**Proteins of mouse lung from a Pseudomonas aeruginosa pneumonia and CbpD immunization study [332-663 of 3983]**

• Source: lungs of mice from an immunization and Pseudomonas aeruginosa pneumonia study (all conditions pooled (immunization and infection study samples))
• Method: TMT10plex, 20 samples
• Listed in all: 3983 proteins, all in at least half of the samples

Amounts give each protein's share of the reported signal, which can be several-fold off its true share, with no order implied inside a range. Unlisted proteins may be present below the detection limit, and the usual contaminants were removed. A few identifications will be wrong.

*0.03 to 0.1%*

| symbol | protein id |
| --- | --- |
| Abce1 | P61222 |
| Acadl | P51174 |
| Acads | Q07417 |
| Acat1 | Q8QZT1 |
| Acot2 | Q9QYR9 |
| Acsf2 | Q8VCW8 |
| Acsl1 | P41216 |
| Actn2 | Q9JI91 |
| Actr1a | P61164 |
| Actr2 | P61161 |
| Ada | P03958 |
| Adh1 | P00329 |
| Adh5 | P28474 |
| Adsl | P54822 |
| Adss1 | P28650 |
| Ager | Q62151 |
| Agl | F8VPN4 |
| Ak1 | Q9R0Y5 |
| Akap5 | D3YVF0 |
| Akr1b10 | G5E895 |
| Akr1c14 | Q91WT7 |
| Aldh7a1 | Q9DBF1 |
| Aldh9a1 | Q9JLJ2 |
| Anp32e | P97822 |
| Anxa3 | O35639 |
| Aox3 | G3X982 |
| Ap2a1 | P17426 |
| Ap2a2 | P17427 |
| Apex1 | P28352 |
| Arf1 | P84078 |
| Arhgap1 | Q5FWK3 |
| Arpc1b | Q9WV32 |
| Arpc4 | P59999 |
| Arpc5 | Q9CPW4 |
| Arrb1 | Q8BWG8 |
| Ass1 | P16460 |
| Atp6v1a | P50516 |
| Bcam | Q9R069 |
| Bpgm | P15327 |
| Bpifb9a | Q80XI7 |
| Btf3 | Q64152 |
| C9 | P06683 |
| Calu | O35887 |
| Capg | P24452 |
| Capza2 | P47754 |
| Capzb | P47757 |
| Cars1 | Q9ER72 |
| Casq2 | O09161 |
| Cast | P51125 |
| Cct4 | P80315 |
| Cct7 | P80313 |
| Cd14 | P10810 |
| Cd2ap | Q9JLQ0 |
| Cdc42 | P60766 |
| Cfd | P03953 |
| Cfl2 | P45591 |
| Chia | Q91XA9 |
| Ckb | Q04447 |
| Cmpk1 | Q9DBP5 |
| Cnn1 | Q08091 |
| Cnn3 | Q9DAW9 |
| Copa | Q8CIE6 |
| Coro1b | Q9WUM3 |
| Cotl1 | Q9CQI6 |
| Crk | Q64010 |
| Ctsd | P18242 |
| Ctsh | P49935 |
| Cyb5r3 | Q9DCN2 |
| Cyp2f2 | P33267 |
| Cyp4b1 | Q64462 |
| Dbnl | Q62418 |
| Dcps | Q9DAR7 |
| Dctn2 | Q99KJ8 |
| Ddb1 | Q3U1J4 |
| Ddt | O35215 |
| Ddx1 | Q91VR5 |
| Ddx39b | Q9Z1N5 |
| Ddx3x/D1Pas1 | Q62167 |
| Ddx5 | Q61656 |
| Dhx9 | O70133 |
| Dlst | Q9D2G2 |
| Dnpep | Q9Z2W0 |
| Dpysl3 | Q62188 |
| Dync1i2 | O88487 |
| Eef1a2 | P62631 |
| Eef1b | O70251 |
| Eef1d | P57776 |
| Efhd2 | Q9D8Y0 |
| Eif5 | P59325 |
| Eif5a | P63242 |
| Enpep | P16406 |
| Epb41 | P48193 |
| Eps15 | P42567 |
| Erap1 | Q9EQH2 |
| Ero1a | Q8R180 |
| Esd | Q9R0P3 |
| Etfb | Q9DCW4 |
| Fabp4 | P04117 |
| Fah | P35505 |
| Fermt3 | Q8K1B8 |
| Fetub | Q9QXC1 |
| Fgg | Q8VCM7 |
| Flii | Q9JJ28 |
| Fmo1 | P50285 |
| Fn1 | P11276 |
| Fth1 | P09528 |
| Ftl1 | P29391 |
| Gars1 | Q9CZD3 |
| Gart | Q64737 |
| Glo1 | Q9CPU0 |
| Glod4 | Q9CPV4 |
| Gmfb | Q9CQI3 |
| Gmfg | Q9ERL7 |
| Got1 | P05201 |
| Gpd1 | P13707 |
| Gpld1 | O70362 |
| Grb2 | Q60631 |
| Gsr | P47791 |
| Gss | P51855 |
| Gsta4 | P24472 |
| Gstk1 | Q9DCM2 |
| Gstm2 | P15626 |
| Gstz1 | Q9WVL0 |
| Gucy1b1 | O54865 |
| H1-0 | P10922 |
| H3c2 | P84228 |
| H6pd | Q8CFX1 |
| Hadh | Q61425 |
| Hars1 | Q61035 |
| Hcfc1 | Q61191 |
| Hdgf | P51859 |
| Hdhd2 | Q3UGR5 |
| Hexb | P20060 |
| Hibch | Q8QZS1 |
| Hmgb1 | P63158 |
| Hnrnpa1 | P49312 |
| Hnrnpc | Q9Z204 |
| Hnrnpf | Q9Z2X1 |
| Hnrnpk | P61979 |
| Hnrnpr | Q8VHM5 |
| Hnrnpu | Q8VEK3 |
| Hnrnpul2 | Q00PI9 |
| Hprt1 | P00493 |
| Hsd17b4 | P51660 |
| Hsp90aa1 | P07901 |
| Hspa4l | P48722 |
| Hspa9 | P38647 |
| Hspb1 | P14602 |
| Iars2 | Q8BIJ6 |
| Icam1 | P13597 |
| Ide | Q9JHR7 |
| Idh3a | Q9D6R2 |
| Ighg2b | P01867 |
| Ighm | P01872 |
| Igkc | P01837 |
| Itgb1 | P09055 |
| Kars1 | Q99MN1 |
| Khsrp | Q3U0V1 |
| Klkb1 | P26262 |
| Kpnb1 | P70168 |
| Krt19 | P19001 |
| Krt7 | Q9DCV7 |
| Krt8 | P11679 |
| Lama4 | P97927 |
| Lamb1 | P02469 |
| Lap3 | Q9CPY7 |
| Lars1 | Q8BMJ2 |
| Lcn2 | P11672 |
| Ldhb | P16125 |
| Lifr | P42703 |
| Manf | Q9CXI5 |
| Mapre1 | Q61166 |
| Mb | P04247 |
| Mcam | Q8R2Y2 |
| Mdh1 | P14152 |
| Mfap4 | Q9D1H9 |
| Mme | Q61391 |
| Mmp8 | O70138 |
| Mpp1 | P70290 |
| Mprip | P97434 |
| Mpst | Q99J99 |
| Myh11 | O08638 |
| Myl3 | P09542 |
| Myl6 | Q60605 |
| Myo1d | Q5SYD0 |
| Myof | Q69ZN7 |
| Myom1 | Q62234 |
| Nans | Q99J77 |
| Ncf1 | Q09014 |
| Ncf4 | P97369 |
| Ndrg2 | Q9QYG0 |
| Niban2 | Q8R1F1 |
| Nid1 | P10493 |
| Npepps | Q11011 |
| Nploc4 | P60670 |
| Nqo2 | Q9JI75 |
| Nrdc | Q8BHG1 |
| Nsfl1c | Q9CZ44 |
| Nt5c | Q9JM14 |
| Nt5c2 | Q3V1L4 |
| Ogn | Q62000 |
| Ola1 | Q9CZ30 |
| P03987 | P03987 |
| Pa2g4 | P50580 |
| Pak2 | Q8CIN4 |
| Park7 | Q99LX0 |
| Pccb | Q99MN9 |
| Pcmt1 | P23506 |
| Pdha1 | P35486 |
| Pdhb | Q9D051 |
| Pdlim1 | O70400 |
| Pdlim5 | Q8CI51 |
| Pdxk | Q8K183 |
| Pebp1 | P70296 |
| Pfas | Q5SUR0 |
| Pfkm | P47857 |
| Pgm2 | Q7TSV4 |
| Pklr | P53657 |
| Plbd1 | Q8VCI0 |
| Plcb3 | P51432 |
| Plcg2 | Q8CIH5 |
| Plek | Q9JHK5 |
| Por | P37040 |
| Ppa1 | Q9D819 |
| Ppa2 | Q91VM9 |
| Ppib | P24369 |
| Ppid | Q9CR16 |
| Ppp1cb | P62141 |
| Ppp1r12a | Q9DBR7 |
| Ppp1r7 | Q3UM45 |
| Prdx5 | P99029 |
| Prelp | Q9JK53 |
| Prkar1a | Q9DBC7 |
| Prpf19 | Q99KP6 |
| Psma1 | Q9R1P4 |
| Psma2 | P49722 |
| Psma3 | O70435 |
| Psma4 | Q9R1P0 |
| Psma5 | Q9Z2U1 |
| Psma7 | Q9Z2U0 |
| Psmb1 | O09061 |
| Psmb2 | Q9R1P3 |
| Psmb4 | P99026 |
| Psmc1 | P62192 |
| Psmc3 | O88685 |
| Psmd1 | Q3TXS7 |
| Ptpa | P58389 |
| Ptpn11 | P35235 |
| Ptpn6 | P29351 |
| Pygb | Q8CI94 |
| Qsox1 | Q8BND5 |
| Rab14 | Q91V41 |
| Rab1b | Q9D1G1 |
| Rab7a | P51150 |
| Rack1 | P68040 |
| Ran/Rasl2-9 | P62827 |
| Rap1b | Q99JI6 |
| Rcn2 | Q8BP92 |
| Rock1 | P70335 |
| Rpl11 | Q9CXW4 |
| Rpl13a | P19253 |
| Rpl18 | P35980 |
| Rpl21 | O09167 |
| Rplp0 | P14869 |
| Rpn1 | Q91YQ5 |
| Rps15 | P62843 |
| Rps17 | P63276 |
| Rps2 | P25444 |
| Rps3a | P97351 |
| Rps4x | P62702 |
| Rps7 | P62082 |
| Rps9 | Q6ZWN5 |
| Rsu1 | Q01730 |
| Sae1 | Q9R1T2 |
| Sdha | Q8K2B3 |
| Septin11 | Q8C1B7 |
| Septin4 | P28661 |
| Septin7 | O55131 |
| Septin8 | Q8CHH9 |
| Serpina10 | Q8R121 |
| Serpind1 | P49182 |
| Serpinf2 | Q61247 |
| Serpinh1 | P19324 |
| Set | Q9EQU5 |
| Sf3b2 | Q3UJB0 |
| Sf3b3 | Q921M3 |
| Sfpq | Q8VIJ6 |
| Slc25a5 | P51881 |
| Slc4a1 | P04919 |
| Slk | O54988 |
| Sod1 | P08228 |
| Sod3 | O09164 |
| Sorbs3 | Q9R1Z8 |
| Src | P05480 |
| Srl | Q7TQ48 |
| St13 | Q99L47 |
| Stat1 | P42225 |
| Strap | Q9Z1Z2 |
| Swap70 | Q6A028 |
| Syncrip | Q7TMK9 |
| Tars1 | Q9D0R2 |
| Tcp1 | P11983 |
| Tjp2 | Q9Z0U1 |
| Tmod1 | P49813 |
| Tmpo | Q61033 |
| Tnks1bp1 | P58871 |
| Top1 | Q04750 |
| Top2b | Q64511 |
| Tpm3-rs7 | D3Z2H9 |
| Tpp2 | Q64514 |
| Tpr | F6ZDS4 |
| Ttr | P07309 |
| Twf2 | Q9Z0P5 |
| Txn | P10639 |
| Txndc5 | Q91W90 |
| Uap1l1 | Q3TW96 |
| Uggt1 | Q6P5E4 |
| Ugp2 | Q91ZJ5 |
| Uqcrc1 | Q9CZ13 |
| Usp15 | Q8R5H1 |
| Usp7 | Q6A4J8 |
| Utrn | E9Q6R7 |
| Vars1 | Q9Z1Q9 |
| Vasp | P70460 |
| Vat1 | Q62465 |
| Vps35 | Q9EQH3 |
| Vtn | P29788 |
| Yars1 | Q91WQ3 |
| Ywhab | Q9CQV8 |
| Ywhag | P61982 |
| Ywhah | P68510 |
| Ywhaq | P68254 |